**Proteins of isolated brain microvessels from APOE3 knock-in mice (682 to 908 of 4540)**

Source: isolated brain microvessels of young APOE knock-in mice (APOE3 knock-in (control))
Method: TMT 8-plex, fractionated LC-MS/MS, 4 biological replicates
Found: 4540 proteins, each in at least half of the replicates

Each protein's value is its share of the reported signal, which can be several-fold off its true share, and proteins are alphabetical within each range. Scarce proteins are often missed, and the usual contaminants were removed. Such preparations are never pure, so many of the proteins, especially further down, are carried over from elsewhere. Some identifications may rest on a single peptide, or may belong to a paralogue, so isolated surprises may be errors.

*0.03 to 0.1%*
Abcg2; Adam10; Anxa4; Arhgap1; Arhgap29; Arhgef2; Arl8b; Atad3a; Atp5po; Bag3.
Becn1; Bmp2k; Cacna2d1; Cap2; Capn1; Cask; Casq2; Ccdc93; Cct6a; Cdc42bpa.
Cend1; Cirbp; Ckb; Clpx; Cnot1; Copb1; Copg2; Cops2; Cpd; Cpe.
Cracr2b; Creld1; Cse1l; Cspg4; Ctnnd1; Ctsa; Ctsd; Cyc1; Ddx23; Dlg1.
Dnajb11; Dnajb6; Dnm1; Ece1; Eef1g; Eif4g3; Eogt; Erbin; Exoc4; Fcho2.
Fga; Fhip2a; Fkbp4; Gcn1; Gipc1; Git1; Gnb2; Gpx1; Gsn; Gstm1.
Gtf2f1; Gtf2i; Gtpbp4; H2bc3; H2bc4; Hip1r; Hist2h3c1; Hnrnpab; Hnrnpdl; Hnrnph1.
Hras; Hspa12a; Htatsf1; Ilf3; Isyna1; Itga5; Kars1; Lin7a; Lsm7; Luc7l2.
Luzp1; Mcam; Mcc; Mcf2l; Mecr; Mpp1; Mta2; Mthfd1; Myh14; Nceh1.
Ndufa9; Ndufb9; Ndufs2; Nedd4l; Nipsnap2; Nomo1; Nrxn1; Nucks1; Nup98; Paics.
Palb2; Pard3; Parp1; Pde2a; Pecam1; Pkd2; Pld1; Plxnb2; Ppid; Prdx1.
Prpf3; Psma1; Psma7; Psmd6; Rab10; Rab1a; Rab2a; Rab6a; Rabep1; Rangap1.
Rars1; Rbm14; Rcn2; Rhoa; Rpl10a; Rpl21; Rpl22; Rpl28; Rpl29; Rpl32.
Rpl4; Rpl8; Rps14; Rps6ka1; Sacm1l; Samhd1; Scrib; Sec31a; Sec62; Sema7a.
Skt; Slc25a12; Slc6a11; Slk; Snrpd2; Spen; Sptbn2; Srsf2; Srsf7; Stab1.
Sucla2; Tap1; Tardbp; Tgfb1i1; Tm9sf2; Tmed2; Tmod2; Tnks1bp1; Tns2; Trap1.
Trappc11; U2surp; Vamp3; Vapb; Vps35; Vwf; Xpo1; Ylpm1; Ywhag; Zfp638.

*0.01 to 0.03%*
Apool; Arfgap2; Cavin3; Cds2; Colec12; Comt; Cul5; Cux1; Cyth3; Ddx21; Dhrs1; Dnajc10; Dnajc8; Dock1; Dock4; Dpp3; Eef1d; Eml1; Erp44; Fam210a; Fn1.
Gbp7; Ggt5; Glod4; Glyr1; H2ac12; Hsd17b12; Lactb; Limch1; Micu1; Ncald; Ndufs3; Nf1; Niban1; Nucb1; Pcbp2; Pdhx; Plod3; Prrc2c; Rab11fip5; Rbm17; Rpl12.
Rpl26; Rps13; Rras2; Sec61a1; Shank3; Slc7a5; Sp100; Stom; Syncrip; Tom1l2; Trim28; Upf1; Uqcrc1; Uso1; Vps26b.